Uncharacterized protein C2orf81 (C2orf81), Homo sapiens [A6NN90]

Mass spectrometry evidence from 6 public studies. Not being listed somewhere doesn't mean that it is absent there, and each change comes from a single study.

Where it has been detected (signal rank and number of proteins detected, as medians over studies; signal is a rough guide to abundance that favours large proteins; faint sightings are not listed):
IMR-32 cells: rank 100 of 3200 (1 study)
sperm: rank 2400 of 5000 (3 studies, 1600 to 2500)
bronchoalveolar lavage fluid: rank 2800 of 4600 (1 study)

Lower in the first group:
laser-microdissected epithelial cells from human fallopian tube lesions and high-grade serous carcinoma | STIL vs FOXJ1-negative epithelium | quantified only in FOXJ1 negative (n=8)

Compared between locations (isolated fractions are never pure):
laser-microdissected epithelial cells from human fallopian tube lesions and high-grade serous carcinoma | FOXJ1-positive vs FOXJ1-negative epithelium | 2.6-fold higher (n=25)